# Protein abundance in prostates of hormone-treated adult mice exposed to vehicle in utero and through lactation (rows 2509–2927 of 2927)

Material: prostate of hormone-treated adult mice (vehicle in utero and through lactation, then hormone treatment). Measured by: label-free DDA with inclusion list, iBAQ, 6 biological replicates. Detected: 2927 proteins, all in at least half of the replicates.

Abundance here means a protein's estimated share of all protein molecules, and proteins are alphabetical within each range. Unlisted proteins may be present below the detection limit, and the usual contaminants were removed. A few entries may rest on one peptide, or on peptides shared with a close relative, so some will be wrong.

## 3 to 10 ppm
gene,description
Abat,"4-aminobutyrate aminotransferase, mitochondrial"
Adprh,ADP-ribosylhydrolase ARH1
Afm,Afamin
Agrn,Agrin
Agt,Angiotensinogen
Akap4,A-kinase anchor protein 4
Aldh3b2,Aldehyde dehydrogenase family 3 member B2
Ankfy1,Rabankyrin-5
Ano10,Anoctamin-10
Appl2,DCC-interacting protein 13-beta
Arfgef1,Brefeldin A-inhibited guanine nucleotide-exchange protein 1
Arfrp1,ADP-ribosylation factor-related protein 1
Arg1,Arginase-1
Arpc1a,Actin-related protein 2/3 complex subunit 1A
Atg7,Ubiquitin-like modifier-activating enzyme ATG7
B4galnt1,"Beta-1,4 N-acetylgalactosaminyltransferase 1"
Btd,Biotinidase
Camk1d,Calcium/calmodulin-dependent protein kinase type 1D
Cap2,Adenylyl cyclase-associated protein 2
Ccar2,Cell cycle and apoptosis regulator protein 2
Ccdc6,Coiled-coil domain-containing protein 6
Cdkn2c,Cyclin-dependent kinase 4 inhibitor C
Cfi,Complement factor I
Chchd6,MICOS complex subunit Mic25
Chd4,Chromodomain-helicase-DNA-binding protein 4
Chmp2b,Charged multivesicular body protein 2b
Clip1,CAP-Gly domain-containing linker protein 1
Cog3,Conserved oligomeric Golgi complex subunit 3
Col5a1,Collagen alpha-1(V) chain
Col6a4,Collagen alpha-4(VI) chain
Coro7,Coronin-7
Ctnna2,Catenin alpha-2
Cubn,Cubilin
Cyp2b10,Cytochrome P450 2B10
Cyp2f2,Cytochrome P450 2F2
Dag1,Dystroglycan 1
Dcaf8,DDB1- and CUL4-associated factor 8
Dcps,m7GpppX diphosphatase
Dgat1,Diacylglycerol O-acyltransferase 1
Dnajc7,DnaJ homolog subfamily C member 7
Dsp,Desmoplakin
Eif2b2,Translation initiation factor eIF2B subunit beta
Eif2s3y,"Eukaryotic translation initiation factor 2 subunit 3, Y-linked"
Eipr1,EARP and GARP complex-interacting protein 1
Eps15l1,Epidermal growth factor receptor substrate 15-like 1
Faf1,FAS-associated factor 1
Fndc3a,Fibronectin type-III domain-containing protein 3A
Folr2,Folate receptor beta
Fscn1,Fascin
Fut8,"Alpha-(1,6)-fucosyltransferase"
Galnt10,Polypeptide N-acetylgalactosaminyltransferase 10
H2-Q10,"H-2 class I histocompatibility antigen, Q10 alpha chain"
Hbs1l,HBS1-like protein
Hdhd2,Haloacid dehalogenase-like hydrolase domain-containing protein 2
Hspa1a,Heat shock 70 kDa protein 1A
Htra2,"Serine protease HTRA2, mitochondrial"
Ifi35,Interferon-induced 35 kDa protein homolog
Igbp1,Immunoglobulin-binding protein 1
Impdh1,Inosine-5'-monophosphate dehydrogenase 1
Ints7,Integrator complex subunit 7
Itgb4,Integrin beta-4
Itih3,Inter-alpha-trypsin inhibitor heavy chain H3
Kiaa0513,Uncharacterized protein KIAA0513
Klc1,Kinesin light chain 1
Lactb,"Serine beta-lactamase-like protein LACTB, mitochondrial"
Lims2,LIM and senescent cell antigen-like-containing domain protein 2
Lrrfip1,Leucine-rich repeat flightless-interacting protein 1
Lsr,Lipolysis-stimulated lipoprotein receptor
Ltbp4,Latent-transforming growth factor beta-binding protein 4
Luc7l3,Luc7-like protein 3
Mapk9,Mitogen-activated protein kinase 9
Micu2,"Calcium uptake protein 2, mitochondrial"
Mlycd,"Malonyl-CoA decarboxylase, mitochondrial"
Mms19,MMS19 nucleotide excision repair protein homolog
Mpp7,MAGUK p55 subfamily member 7
Mrps7,Small ribosomal subunit protein uS7m
mt-Nd2,NADH-ubiquinone oxidoreductase chain 2
Mta2,Metastasis-associated protein MTA2
Myef2,Myelin expression factor 2
Nagk,N-acetyl-D-glucosamine kinase
Nefl,Neurofilament light polypeptide
Olfml3,Olfactomedin-like protein 3
P2rx1,P2X purinoceptor 1
Pakap,PALM2-AKAP2 fusion protein
Papss1,Bifunctional 3'-phosphoadenosine 5'-phosphosulfate synthase 1
Pbxip1,Pre-B-cell leukemia transcription factor-interacting protein 1
Pgap1,GPI inositol-deacylase
Pitrm1,"Presequence protease, mitochondrial"
Plpp3,Phospholipid phosphatase 3
Pmpca,Mitochondrial-processing peptidase subunit alpha
Ppfia3,Liprin-alpha-3
Ppme1,Protein phosphatase methylesterase 1
Ppp1cc,Serine/threonine-protein phosphatase PP1-gamma catalytic subunit
Ppt2,Lysosomal thioesterase PPT2
Prkcd,Protein kinase C delta type
Prnp,Major prion protein
Psen2,Presenilin-2
Ptpn1,Tyrosine-protein phosphatase non-receptor type 1
Ptpn6,Tyrosine-protein phosphatase non-receptor type 6
Rab3gap1,Rab3 GTPase-activating protein catalytic subunit
Rab6b,Ras-related protein Rab-6B
Rnmt,mRNA cap guanine-N(7) methyltransferase
Robo2,Roundabout homolog 2
Sccpdh,Saccharopine dehydrogenase-like oxidoreductase
Scyl2,SCY1-like protein 2
Sec14l2,SEC14-like protein 2
Sec14l4,SEC14-like protein 4
Sec16a,Protein transport protein Sec16A
Serpina6,Corticosteroid-binding globulin
Slc25a22,Mitochondrial glutamate carrier 1
Slirp,"SRA stem-loop-interacting RNA-binding protein, mitochondrial"
Spag7,Sperm-associated antigen 7
Stat5b,Signal transducer and activator of transcription 5B
Sting1,Stimulator of interferon genes protein
Stk38,Serine/threonine-protein kinase 38
Stxbp6,Syntaxin-binding protein 6
Supt16h,FACT complex subunit SPT16
Supt5h,Transcription elongation factor SPT5
Surf1,Surfeit locus protein 1
Syap1,Synapse-associated protein 1
Syn2,Synapsin-2
Tgfbi,Transforming growth factor-beta-induced protein ig-h3
Tjp1,Tight junction protein 1
Tom1l2,TOM1-like protein 2
Top2b,DNA topoisomerase 2-beta
Trappc1,Trafficking protein particle complex subunit 1
Trnt1,"CCA tRNA nucleotidyltransferase 1, mitochondrial"
Twf2,Twinfilin-2
Unc45a,Protein unc-45 homolog A
Xdh,Xanthine dehydrogenase/oxidase
Xpo7,Exportin-7
Yap1,Transcriptional coactivator YAP1
Ythdf3,YTH domain-containing family protein 3

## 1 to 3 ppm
gene,description
Aass,"Alpha-aminoadipic semialdehyde synthase, mitochondrial"
Abhd5,1-acylglycerol-3-phosphate O-acyltransferase ABHD5
Acot7,Cytosolic acyl coenzyme A thioester hydrolase
Acox3,Peroxisomal acyl-coenzyme A oxidase 3
Acp6,Lysophosphatidic acid phosphatase type 6
Acsl5,Long-chain-fatty-acid--CoA ligase 5
Ago2,Protein argonaute-2
Aldh16a1,Aldehyde dehydrogenase family 16 member A1
Ampd3,AMP deaminase 3
Ankib1,Ankyrin repeat and IBR domain-containing protein 1
Ap1m1,AP-1 complex subunit mu-1
Arhgap17,Rho GTPase-activating protein 17
Arhgef10l,Rho guanine nucleotide exchange factor 10-like protein
Arrb1,Beta-arrestin-1
Ate1,Arginyl-tRNA--protein transferase 1
Atp6v1c2,V-type proton ATPase subunit C 2
Atp8a1,Phospholipid-transporting ATPase IA
Atxn2l,Ataxin-2-like protein
B4galnt2,"Beta-1,4 N-acetylgalactosaminyltransferase 2"
Bag5,BAG family molecular chaperone regulator 5
C4bpa,C4b-binding protein
C8b,Complement component C8 beta chain
C8g,Complement component C8 gamma chain
Cacna2d1,Voltage-dependent calcium channel subunit alpha-2/delta-1
Camk2a,Calcium/calmodulin-dependent protein kinase type II subunit alpha
Cask,Peripheral plasma membrane protein CASK
Casp8,Caspase-8
Cavin4,Caveolae-associated protein 4
Ccar1,Cell division cycle and apoptosis regulator protein 1
Ckap5,Cytoskeleton-associated protein 5
Ckmt1,"Creatine kinase U-type, mitochondrial"
Cldn10,Claudin-10
Clptm1,Putative lipid scramblase CLPTM1
Clpx,"ATP-dependent clpX-like chaperone, mitochondrial"
Cnot2,CCR4-NOT transcription complex subunit 2
Cog8,Conserved oligomeric Golgi complex subunit 8
Col5a2,Collagen alpha-2(V) chain
Colgalt1,Procollagen galactosyltransferase 1
Comtd1,Catechol O-methyltransferase domain-containing protein 1
Cpd,Carboxypeptidase D
Cpm,Carboxypeptidase M
Cpn2,Carboxypeptidase N subunit 2
Cpne1,Copine-1
Cpox,"Oxygen-dependent coproporphyrinogen-III oxidase, mitochondrial"
Cpsf4,Cleavage and polyadenylation specificity factor subunit 4
Cth,Cystathionine gamma-lyase
Ctsc,Dipeptidyl peptidase 1
Cul1,Cullin-1
Cxadr,Coxsackievirus and adenovirus receptor homolog
Cyp51a1,Lanosterol 14-alpha demethylase
Dab2,Disabled homolog 2
Dctn4,Dynactin subunit 4
Ddx42,ATP-dependent RNA helicase DDX42
Ddx46,Probable ATP-dependent RNA helicase DDX46
Diaph1,Protein diaphanous homolog 1
Dmd,Dystrophin
Dsg2,Desmoglein-2
Dtna,Dystrobrevin alpha
Edc4,Enhancer of mRNA-decapping protein 4
Edem3,ER degradation-enhancing alpha-mannosidase-like protein 3
Eef2k,Eukaryotic elongation factor 2 kinase
Efl1,Elongation factor-like GTPase 1
Egfr,Epidermal growth factor receptor
Ehhadh,Peroxisomal bifunctional enzyme
Eif2ak2,"Interferon-induced, double-stranded RNA-activated protein kinase"
Enpp4,Bis(5'-adenosyl)-triphosphatase enpp4
Epb41l1,Band 4.1-like protein 1
Epb41l2,Band 4.1-like protein 2
Epm2aip1,EPM2A-interacting protein 1
Eps8,Epidermal growth factor receptor kinase substrate 8
Erc1,ELKS/Rab6-interacting/CAST family member 1
Fam20b,Glycosaminoglycan xylosylkinase
Farp1,"FERM, ARHGEF and pleckstrin domain-containing protein 1"
Fundc2,FUN14 domain-containing protein 2
Fxr2,RNA-binding protein FXR2
Gatd1,Glutamine amidotransferase-like class 1 domain-containing protein 1
Get4,Golgi to ER traffic protein 4 homolog
Git1,ARF GTPase-activating protein GIT1
Gk,Glycerol kinase
Gla,Alpha-galactosidase A
Golga4,Golgin subfamily A member 4
Gopc,Golgi-associated PDZ and coiled-coil motif-containing protein
Gtf2i,General transcription factor II-I
Gtpbp1,GTP-binding protein 1
Hcfc1,Host cell factor 1
Hdac6,Protein deacetylase HDAC6
Hs1bp3,HCLS1-binding protein 3
Hspa12a,Heat shock 70 kDa protein 12A
Htatsf1,17S U2 SnRNP complex component HTATSF1
Ifi211,Interferon-activable protein 211
Igf2r,Cation-independent mannose-6-phosphate receptor
Ipo9,Importin-9
Itgav,Integrin alpha-V
Itih5,Inter-alpha-trypsin inhibitor heavy chain H5
Kif1a,Kinesin-like protein KIF1A
Kpna6,Importin subunit alpha-7
L2hgdh,"L-2-hydroxyglutarate dehydrogenase, mitochondrial"
Lbr,Delta(14)-sterol reductase LBR
Lmf1,Lipase maturation factor 1
Lrrc40,Leucine-rich repeat-containing protein 40
Ltn1,E3 ubiquitin-protein ligase listerin
Macf1,"Microtubule-actin cross-linking factor 1, isoforms 1/2/3/4"
Man2c1,Alpha-mannosidase 2C1
Map1s,Microtubule-associated protein 1S
Map2k4,Dual specificity mitogen-activated protein kinase kinase 4
Mbl2,Mannose-binding protein C
Me2,"NAD-dependent malic enzyme, mitochondrial"
Mfap1b,Microfibrillar-associated protein 1B
Mon2,Protein MON2 homolog
Mpp1,55 kDa erythrocyte membrane protein
Mtrex,Exosome RNA helicase MTR4
Myh10,Myosin-10
Myh7,Myosin-7
Myo5a,Unconventional myosin-Va
Myom3,Myomesin-3
Ncdn,Neurochondrin
Nln,"Neurolysin, mitochondrial"
Ntmt1,N-terminal Xaa-Pro-Lys N-methyltransferase 1
Nup155,Nuclear pore complex protein Nup155
Nup54,Nuclear pore complex protein Nup54
Oplah,5-oxoprolinase
Pck1,"Phosphoenolpyruvate carboxykinase, cytosolic [GTP]"
Pcnt,Pericentrin
Pdia5,Protein disulfide-isomerase A5
Pkd1l1,Polycystin-1-like protein 1
Pla2g4a,Cytosolic phospholipase A2
Plcd1,"1-phosphatidylinositol 4,5-bisphosphate phosphodiesterase delta-1"
Plxnb2,Plexin-B2
Ppfibp2,Liprin-beta-2
Ppp2r1b,Serine/threonine-protein phosphatase 2A 65 kDa regulatory subunit A beta isoform
Ppp6r3,Serine/threonine-protein phosphatase 6 regulatory subunit 3
Prkci,Protein kinase C iota type
Prrc2c,Protein PRRC2C
Prune1,Exopolyphosphatase PRUNE1
Prxl2b,Prostamide/prostaglandin F synthase
Pspc1,Paraspeckle component 1
Ptcd3,Small ribosomal subunit protein mS39
Pxdn,Peroxidasin homolog
Pycard,Apoptosis-associated speck-like protein containing a CARD
Rabep2,Rab GTPase-binding effector protein 2
Rabgef1,Rab5 GDP/GTP exchange factor
Rad18,E3 ubiquitin-protein ligase RAD18
Rad21,Double-strand-break repair protein rad21 homolog
Rad50,DNA repair protein RAD50
Rbm25,RNA-binding protein 25
Rint1,RAD50-interacting protein 1
Rnf121,E3 ubiquitin ligase Rnf121
Ryr1,Ryanodine receptor 1
Scrn2,Secernin-2
Scyl1,N-terminal kinase-like protein
Sec22a,Vesicle-trafficking protein SEC22a
Serpina3m,Serine protease inhibitor A3M
Serpind1,Heparin cofactor 2
Sfxn2,Sideroflexin-2
Shoc2,Leucine-rich repeat protein SHOC-2
Shtn1,Shootin-1
Sirt5,"NAD-dependent protein deacylase sirtuin-5, mitochondrial"
Slc27a4,Long-chain fatty acid transport protein 4
Slc44a1,Choline transporter-like protein 1
Smad4,Mothers against decapentaplegic homolog 4
Smarca4,SWI/SNF-related matrix-associated actin-dependent regulator of chromatin subfamily A member 4
Smc3,Structural maintenance of chromosomes protein 3
Smpd2,Sphingomyelin phosphodiesterase 2
Snap47,Synaptosomal-associated protein 47
Soat1,Sterol O-acyltransferase 1
Son,Protein SON
Sptb,"Spectrin beta chain, erythrocytic"
Sqstm1,Sequestosome-1
Srrm1,Serine/arginine repetitive matrix protein 1
Ssrp1,FACT complex subunit SSRP1
Stam2,Signal transducing adapter molecule 2
Stau1,Double-stranded RNA-binding protein Staufen homolog 1
Stxbp1,Syntaxin-binding protein 1
Sun2,SUN domain-containing protein 2
Svil,Supervillin
Sympk,Symplekin
Syne2,Nesprin-2
Taf3,Transcription initiation factor TFIID subunit 3
Tars3,"Threonine--tRNA ligase 2, cytoplasmic"
Tbc1d15,TBC1 domain family member 15
Tbc1d17,TBC1 domain family member 17
Tbc1d8b,TBC1 domain family member 8B
Tcap,Telethonin
Thoc2,THO complex subunit 2
Thyn1,Thymocyte nuclear protein 1
Tjp2,Tight junction protein 2
Tlr13,Toll-like receptor 13
Tmem126b,"Complex I assembly factor TMEM126B, mitochondrial"
Tmod1,Tropomodulin-1
Tmx2,Thioredoxin-related transmembrane protein 2
Tnpo2,Transportin-2
Tp53rkb,EKC/KEOPS complex subunit Tp53rkb
Trmt61a,tRNA (adenine(58)-N(1))-methyltransferase catalytic subunit TRMT61A
Tspan15,Tetraspanin-15
Tubb4a,Tubulin beta-4A chain
Uba3,NEDD8-activating enzyme E1 catalytic subunit
Ube3c,Ubiquitin-protein ligase E3C
Ubr4,E3 ubiquitin-protein ligase UBR4
Ubxn7,UBX domain-containing protein 7
Ufsp1,Ufm1-specific protease 1
Usp10,Ubiquitin carboxyl-terminal hydrolase 10
Usp39,Ubiquitin carboxyl-terminal hydrolase 39
Usp4,Ubiquitin carboxyl-terminal hydrolase 4
Vps16,Vacuolar protein sorting-associated protein 16 homolog
Vps45,Vacuolar protein sorting-associated protein 45
Vps52,Vacuolar protein sorting-associated protein 52 homolog
Wfs1,Wolframin
Xrcc6,X-ray repair cross-complementing protein 6
Zfr,Zinc finger RNA-binding protein
Zranb2,Zinc finger Ran-binding domain-containing protein 2

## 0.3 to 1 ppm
gene_name,name
Afg3l2,Mitochondrial inner membrane m-AAA protease component AFG3L2
Akap9,A-kinase anchor protein 9
Ank1,Ankyrin-1
Ankrd17,Ankyrin repeat domain-containing protein 17
Arhgef1,Rho guanine nucleotide exchange factor 1
Arhgef7,Rho guanine nucleotide exchange factor 7
Arid1b,AT-rich interactive domain-containing protein 1B
Cdc73,Parafibromin
Cnot1,CCR4-NOT transcription complex subunit 1
Cog1,Conserved oligomeric Golgi complex subunit 1
Cog2,Conserved oligomeric Golgi complex subunit 2
Col6a6,Collagen alpha-6(VI) chain
Col7a1,Collagen alpha-1(VII) chain
Cux1,Protein CASP
Dennd4b,DENN domain-containing protein 4B
Eps15,Epidermal growth factor receptor substrate 15
Exoc2,Exocyst complex component 2
F12,Coagulation factor XII
Fkbp15,FK506-binding protein 15
Gapvd1,GTPase-activating protein and VPS9 domain-containing protein 1
Glmn,Glomulin
Gls,"Glutaminase kidney isoform, mitochondrial"
Itpr1,"Inositol 1,4,5-trisphosphate-gated calcium channel ITPR1"
L1cam,Neural cell adhesion molecule L1
Lama3,Laminin subunit alpha-3
Limch1,LIM and calponin homology domains-containing protein 1
Lnpep,Leucyl-cystinyl aminopeptidase
Lrp1,Prolow-density lipoprotein receptor-related protein 1
Matn2,Matrilin-2
Mprip,Myosin phosphatase Rho-interacting protein
Mtor,Serine/threonine-protein kinase mTOR
Nsun2,RNA cytosine C(5)-methyltransferase NSUN2
Nup133,Nuclear pore complex protein Nup133
Nup98,Nuclear pore complex protein Nup98-Nup96
Obscn,Obscurin
Ogt,UDP-N-acetylglucosamine--peptide N-acetylglucosaminyltransferase 110 kDa subunit
Oxr1,Oxidation resistance protein 1
Pdk1,"[Pyruvate dehydrogenase (acetyl-transferring)] kinase isozyme 1, mitochondrial"
Phka1,"Phosphorylase b kinase regulatory subunit alpha, skeletal muscle isoform"
Pi4ka,Phosphatidylinositol 4-kinase alpha
Pld4,5'-3' exonuclease PLD4
Poldip3,Polymerase delta-interacting protein 3
Ptpn23,Tyrosine-protein phosphatase non-receptor type 23
Rabgap1,Rab GTPase-activating protein 1
Rabggta,Geranylgeranyl transferase type-2 subunit alpha
Ranbp2,E3 SUMO-protein ligase RanBP2
Rpp30,Ribonuclease P protein subunit p30
Scrib,Protein scribble homolog
Scrn1,Secernin-1
Slc38a10,Solute carrier family 38 member 10
Sts,Steryl-sulfatase
Synpo,Synaptopodin
Tcerg1,Transcription elongation regulator 1
Thoc5,THO complex subunit 5 homolog
Tnks1bp1,182 kDa tankyrase-1-binding protein
Ube4a,Ubiquitin conjugation factor E4 A
Usp47,Ubiquitin carboxyl-terminal hydrolase 47
Usp7,Ubiquitin carboxyl-terminal hydrolase 7
Vac14,Protein VAC14 homolog
Vcan,Versican core protein
Washc5,WASH complex subunit 5
Wnk1,Serine/threonine-protein kinase WNK1
Xpo5,Exportin-5
Xrn2,5'-3' exoribonuclease 2
Znf326,DBIRD complex subunit ZNF326
Zpr1,Zinc finger protein ZPR1

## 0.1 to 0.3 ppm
gene,name
Birc6,Dual E2 ubiquitin-conjugating enzyme/E3 ubiquitin-protein ligase BIRC6
Cspg4,Chondroitin sulfate proteoglycan 4
Gak,Cyclin-G-associated kinase
Spta1,"Spectrin alpha chain, erythrocytic 1"
Stat6,Signal transducer and transcription activator 6
Vps13c,Intermembrane lipid transfer protein VPS13C
Vwa8,von Willebrand factor A domain-containing protein 8

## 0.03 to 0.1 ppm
gene_name,protein
Ahctf1,Protein ELYS
Focad,Focadhesin
Rnf213,E3 ubiquitin-protein ligase RNF213